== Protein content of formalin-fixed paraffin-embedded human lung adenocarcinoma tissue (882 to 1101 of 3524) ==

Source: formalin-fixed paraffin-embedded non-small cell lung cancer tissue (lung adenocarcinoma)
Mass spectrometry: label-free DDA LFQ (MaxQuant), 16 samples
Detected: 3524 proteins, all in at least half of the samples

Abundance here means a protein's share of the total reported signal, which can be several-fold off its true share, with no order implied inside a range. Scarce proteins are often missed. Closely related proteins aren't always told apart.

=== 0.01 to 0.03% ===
A0A0J9YY99 (Ig-like domain-containing protein)
ABHD14B (Putative protein-lysine deacylase ABHD14B) [Q96IU4]
ACAA1 (3-ketoacyl-CoA thiolase, peroxisomal) [P09110]
ACADM (Medium-chain specific acyl-CoA dehydrogenase, mitochondrial) [P11310]
ACOT9 (Acyl-coenzyme A thioesterase 9, mitochondrial) [Q9Y305]
ACSL1 (Long-chain-fatty-acid--CoA ligase 1) [P33121]
ADAR (Double-stranded RNA-specific adenosine deaminase) [P55265]
ADK (Adenosine kinase) [P55263]
AGER (Advanced glycosylation end product-specific receptor) [Q15109]
AGT (Angiotensinogen) [P01019]
AHSA1 (Activator of 90 kDa heat shock protein ATPase homolog 1) [O95433]
ALDH1B1 (Aldehyde dehydrogenase X, mitochondrial) [P30837]
ALDH3B1 (Aldehyde dehydrogenase family 3 member B1) [P43353]
ALDH6A1 (Methylmalonate-semialdehyde/malonate-semialdehyde dehydrogenase [acylating], mitochondrial) [Q02252]
AMBP (Protein AMBP) [P02760]
ANP32B (Acidic leucine-rich nuclear phosphoprotein 32 family member B) [Q92688]
AP2A2 (AP-2 complex subunit alpha-2) [O94973]
AP3D1 (AP-3 complex subunit delta-1) [O14617]
APEH (Acylamino-acid-releasing enzyme) [P13798]
APOD (Apolipoprotein D) [P05090]
ARL6IP5 (PRA1 family protein 3) [O75915]
ARL8B (ADP-ribosylation factor-like protein 8B) [Q9NVJ2]
ASPH (Aspartyl/asparaginyl beta-hydroxylase) [Q12797]
ASS1 (Argininosuccinate synthase) [P00966]
ATP5PD (ATP synthase peripheral stalk subunit d, mitochondrial) [O75947]
ATP6V1E1 (V-type proton ATPase subunit E 1) [P36543]
AZGP1 (Zinc-alpha-2-glycoprotein) [P25311]
BZW1 (eIF5-mimic protein 2) [Q7L1Q6]
C4BPA (C4b-binding protein alpha chain) [P04003]
C5 (Complement C5) [P01031]
CAD (Multifunctional protein CAD) [P27708]
CAMK2D (Calcium/calmodulin-dependent protein kinase type II subunit delta) [Q13557]
CBX3 (Chromobox protein homolog 3) [Q13185]
CCAR2 (Cell cycle and apoptosis regulator protein 2) [Q8N163]
CCS (Copper chaperone for superoxide dismutase) [O14618]
CD74 (HLA class II histocompatibility antigen gamma chain) [P04233]
CDH1 (Cadherin-1) [P12830]
CDV3 (Protein CDV3 homolog) [Q9UKY7]
CHMP4B (Charged multivesicular body protein 4b) [Q9H444]
CLTA (Clathrin light chain A) [P09496]
CNPY2 (Protein canopy homolog 2) [Q9Y2B0]
COL6A6 (Collagen alpha-6(VI) chain) [A6NMZ7]
COPE (Coatomer subunit epsilon) [O14579]
COX5B (Cytochrome c oxidase subunit 5B, mitochondrial) [P10606]
CPNE1 (Copine-1) [Q99829]
CPNE3 (Copine-3) [O75131]
CRIP1 (Cysteine-rich protein 1) [P50238]
CTSC (Dipeptidyl peptidase 1) [P53634]
DCXR (L-xylulose reductase) [Q7Z4W1]
DDAH1 (N(G),N(G)-dimethylarginine dimethylaminohydrolase 1) [O94760]
DDAH2 (Putative hydrolase DDAH2) [O95865]
DDT/DDTL (D-dopachrome decarboxylase) [P30046]
DDX6 (Probable ATP-dependent RNA helicase DDX6) [P26196]
DEK (Protein DEK) [P35659]
DIAPH1 (Protein diaphanous homolog 1) [O60610]
DLAT (Dihydrolipoyllysine-residue acetyltransferase component of pyruvate dehydrogenase complex, mitochondrial) [P10515]
DNAJB11 (DnaJ homolog subfamily B member 11) [Q9UBS4]
EIF2S2 (Eukaryotic translation initiation factor 2 subunit 2) [P20042]
EIF3I (Eukaryotic translation initiation factor 3 subunit I) [Q13347]
EIF3L (Eukaryotic translation initiation factor 3 subunit L) [Q9Y262]
EIF4A2 (Eukaryotic initiation factor 4A-II) [Q14240]
EIF6 (Eukaryotic translation initiation factor 6) [P56537]
EMD (Emerin) [P50402]
EPB41 (Protein 4.1) [P11171]
EPX (Eosinophil peroxidase) [P11678]
ETHE1 (Persulfide dioxygenase ETHE1, mitochondrial) [O95571]
EVPL (Envoplakin) [Q92817]
F2 (Prothrombin) [P00734]
FAM120A (Constitutive coactivator of PPAR-gamma-like protein 1) [Q9NZB2]
FARSB (Phenylalanine--tRNA ligase beta subunit) [Q9NSD9]
FBLN2 (Fibulin-2) [P98095]
FKBP4 (Peptidyl-prolyl cis-trans isomerase FKBP4) [Q02790]
FLNC (Filamin-C) [Q14315]
FLOT2 (Flotillin-2) [Q14254]
GART (Trifunctional purine biosynthetic protein adenosine-3) [P22102]
GLG1 (Golgi apparatus protein 1) [Q92896]
GLOD4 [F6TLX2]
GLRX3 (Glutaredoxin-3) [O76003]
GNB1 (Guanine nucleotide-binding protein G(I)/G(S)/G(T) subunit beta-1) [P62873]
GOT1 (Aspartate aminotransferase, cytoplasmic) [P17174]
GPNMB (Transmembrane glycoprotein NMB) [Q14956]
GRHPR (Glyoxylate reductase/hydroxypyruvate reductase) [Q9UBQ7]
GSS (Glutathione synthetase) [P48637]
GTF2I (General transcription factor II-I) [P78347]
GTPBP4 (GTP-binding protein 4) [Q9BZE4]
HEXA (Beta-hexosaminidase subunit alpha) [P06865]
HIBADH (3-hydroxyisobutyrate dehydrogenase, mitochondrial) [P31937]
HMGA1 (High mobility group protein HMG-I/HMG-Y) [P17096]
HNRNPAB (Heterogeneous nuclear ribonucleoprotein A/B) [Q99729]
HNRNPDL (Heterogeneous nuclear ribonucleoprotein D-like) [O14979]
HSPH1 (Heat shock protein 105 kDa) [Q92598]
IDH3A (Isocitrate dehydrogenase [NAD] subunit alpha, mitochondrial) [P50213]
IFI16 (Gamma-interferon-inducible protein 16) [Q16666]
IGHV4-34/IGHV4-38-2/IGHV4-30-4/… (Immunoglobulin heavy variable 4-34) [P06331]
IGKV1-33/IGKV1D-33 (Immunoglobulin kappa variable 1-33) [P01594]
IGKV3-11/IGKV3D-11 (Immunoglobulin kappa variable 3-11) [P04433]
IMPDH2 (Inosine-5'-monophosphate dehydrogenase 2) [P12268]
IPO7 (Importin-7) [O95373]
ITGAM (Integrin alpha-M) [P11215]
KANK2 (KN motif and ankyrin repeat domain-containing protein 2) [Q63ZY3]
KRT10 (Keratin, type I cytoskeletal 10) [P13645]
KRT2 (Keratin, type II cytoskeletal 2 epidermal) [P35908]
LAMP2 (Lysosome-associated membrane glycoprotein 2) [P13473]
LCN2 (Neutrophil gelatinase-associated lipocalin) [P80188]
LGMN (Legumain) [Q99538]
LRRC59 (Leucine-rich repeat-containing protein 59) [Q96AG4]
LRRFIP1 (Leucine-rich repeat flightless-interacting protein 1) [Q32MZ4]
MANF (Mesencephalic astrocyte-derived neurotrophic factor) [P55145]
MAT2A (S-adenosylmethionine synthase isoform type-2) [P31153]
ME2 (NAD-dependent malic enzyme, mitochondrial) [P23368]
MECP2 (Methyl-CpG-binding protein 2) [P51608]
MFAP4 (Microfibril-associated glycoprotein 4) [P55083]
MLEC (Malectin) [Q14165]
MOGS (Mannosyl-oligosaccharide glucosidase) [Q13724]
MTCH2 (Mitochondrial carrier homolog 2) [Q9Y6C9]
MYO1B (Unconventional myosin-Ib) [O43795]
MYO1D (Unconventional myosin-Id) [O94832]
MYO6 (Unconventional myosin-VI) [Q9UM54]
NACA (Nascent polypeptide-associated complex subunit alpha) [Q13765]
NAPA (Alpha-soluble NSF attachment protein) [P54920]
NID2 (Nidogen-2) [Q14112]
NPC2 (NPC intracellular cholesterol transporter 2) [P61916]
NUDC (Nuclear migration protein nudC) [Q9Y266]
NUDT21 (Cleavage and polyadenylation specificity factor subunit 5) [O43809]
NUP93 (Nuclear pore complex protein Nup93) [Q8N1F7]
NUTF2 (Nuclear transport factor 2) [P61970]
OTUB1 (Ubiquitin thioesterase OTUB1) [Q96FW1]
PAFAH1B1 (Platelet-activating factor acetylhydrolase IB subunit beta) [P43034]
PAICS (Bifunctional phosphoribosylaminoimidazole carboxylase/phosphoribosylaminoimidazole succinocarboxamide synthetase) [P22234]
PCNA (Proliferating cell nuclear antigen) [P12004]
PCYOX1 (Prenylcysteine oxidase 1) [Q9UHG3]
PDHA1 (Pyruvate dehydrogenase E1 component subunit alpha, somatic form, mitochondrial) [P08559]
PDLIM7 (PDZ and LIM domain protein 7) [Q9NR12]
PGM2 (Phosphopentomutase) [Q96G03]
PGRMC1 (Membrane-associated progesterone receptor component 1) [O00264]
PICALM (Phosphatidylinositol-binding clathrin assembly protein) [Q13492]
PPA2 (Inorganic pyrophosphatase 2, mitochondrial) [Q9H2U2]
PPP1R7 (Protein phosphatase 1 regulatory subunit 7) [Q15435]
PRPF19 (Pre-mRNA-processing factor 19) [Q9UMS4]
PSMA4 (Proteasome subunit alpha type-4) [P25789]
PSMB3 (Proteasome subunit beta type-3) [P49720]
PSMB9 (Proteasome subunit beta type-9) [P28065]
PSMC1 (26S proteasome regulatory subunit 4) [P62191]
PSMD12 (26S proteasome non-ATPase regulatory subunit 12) [O00232]
PSMD13 (26S proteasome non-ATPase regulatory subunit 13) [Q9UNM6]
PSMD5 (26S proteasome non-ATPase regulatory subunit 5) [Q16401]
PTGES3 (Prostaglandin E synthase 3) [Q15185]
PUF60 (Poly(U)-binding-splicing factor PUF60) [Q9UHX1]
PYCR1 (Pyrroline-5-carboxylate reductase 1, mitochondrial) [P32322]
PYGL (Glycogen phosphorylase, liver form) [P06737]
RAB1B (Ras-related protein Rab-1B) [Q9H0U4]
RANBP1 (Ran-specific GTPase-activating protein) [P43487]
RANGAP1 (Ran GTPase-activating protein 1) [P46060]
RBBP4 (Histone-binding protein RBBP4) [Q09028]
RBM3 (RNA-binding protein 3) [P98179]
RCC1 (Regulator of chromosome condensation) [P18754]
RDX (Radixin) [P35241]
RECQL (ATP-dependent DNA helicase Q1) [P46063]
RNASE3 (Eosinophil cationic protein) [P12724]
RPL36 (Large ribosomal subunit protein eL36) [Q9Y3U8]
RSU1 (Ras suppressor protein 1) [Q15404]
S100A13 (Protein S100-A13) [Q99584]
SCAMP1 (Secretory carrier-associated membrane protein 1) [O15126]
SCP2 (Sterol carrier protein 2) [P22307]
SDHB (Succinate dehydrogenase [ubiquinone] iron-sulfur subunit, mitochondrial) [P21912]
SEC23A (Protein transport protein Sec23A) [Q15436]
SEC24C (Protein transport protein Sec24C) [P53992]
SERPINB9 (Serpin B9) [P50453]
SERPINF2 (Alpha-2-antiplasmin) [P08697]
SFXN1 (Sideroflexin-1) [Q9H9B4]
SLC25A13 (Electrogenic aspartate/glutamate antiporter SLC25A13, mitochondrial) [Q9UJS0]
SLC25A5 (ADP/ATP translocase 2) [P05141]
SMC3 (Structural maintenance of chromosomes protein 3) [Q9UQE7]
SNRPA (U1 small nuclear ribonucleoprotein A) [P09012]
SNRPG/SNRPGP15 (Small nuclear ribonucleoprotein G) [P62308]
SNU13 (NHP2-like protein 1) [P55769]
SPCS2 (Signal peptidase complex subunit 2) [Q15005]
SRRT (Serrate RNA effector molecule homolog) [Q9BXP5]
SRSF2 (Serine/arginine-rich splicing factor 2) [Q01130]
SRSF6 (Serine/arginine-rich splicing factor 6) [Q13247]
SSBP1 (Single-stranded DNA-binding protein, mitochondrial) [Q04837]
SSR1 (Translocon-associated protein subunit alpha) [P43307]
STMN1 (Stathmin) [P16949]
STOML2 (Stomatin-like protein 2, mitochondrial) [Q9UJZ1]
STT3A (Dolichyl-diphosphooligosaccharide--protein glycosyltransferase subunit STT3A) [P46977]
STX7 (Syntaxin-7) [O15400]
SUCLG1 (Succinate--CoA ligase [ADP/GDP-forming] subunit alpha, mitochondrial) [P53597]
SUN2 (SUN domain-containing protein 2) [Q9UH99]
TAPBP (Tapasin) [O15533]
TBCA (Tubulin-specific chaperone A) [O75347]
TES (Testin) [Q9UGI8]
TFG (Protein TFG) [Q92734]
TMEM109 (Voltage-gated monoatomic cation channel TMEM109) [Q9BVC6]
TMOD3 (Tropomodulin-3) [Q9NYL9]
TNPO1 (Transportin-1) [Q92973]
TOR1AIP1 (Torsin-1A-interacting protein 1) [Q5JTV8]
TPD52 [H0YC42]
TST (Thiosulfate sulfurtransferase) [Q16762]
TTN (Titin) [Q8WZ42]
TUBA1A (Tubulin alpha-1A chain) [Q71U36]
TWF2 (Twinfilin-2) [Q6IBS0]
TXNDC17 (Thioredoxin domain-containing protein 17) [Q9BRA2]
UFL1 (E3 UFM1-protein ligase 1) [O94874]
UPF1 (Regulator of nonsense transcripts 1) [Q92900]
UQCRFS1/UQCRFS1P1 (Cytochrome b-c1 complex subunit Rieske, mitochondrial) [P47985]
USP14 (Ubiquitin carboxyl-terminal hydrolase 14) [P54578]
VAC14 (Protein VAC14 homolog) [Q08AM6]
VPS4B (Vacuolar protein sorting-associated protein 4B) [O75351]
YARS1 (Tyrosine--tRNA ligase, cytoplasmic) [P54577]

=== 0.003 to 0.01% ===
AP2M1 (AP-2 complex subunit mu) [Q96CW1]
CD14 (Monocyte differentiation antigen CD14) [P08571]
ELOC (Elongin-C) [Q15369]
FKBP2 (Peptidyl-prolyl cis-trans isomerase FKBP2) [P26885]
GRB2 (Growth factor receptor-bound protein 2) [P62993]
LAMB3 (Laminin subunit beta-3) [Q13751]
PACSIN2 (Protein kinase C and casein kinase substrate in neurons protein 2) [Q9UNF0]
REEP5 (Receptor expression-enhancing protein 5) [Q00765]
RPL36AL (Ribosomal protein eL42-like) [Q969Q0]
SLC25A11 (Mitochondrial 2-oxoglutarate/malate carrier protein) [Q02978]
TARDBP (TAR DNA-binding protein 43) [Q13148]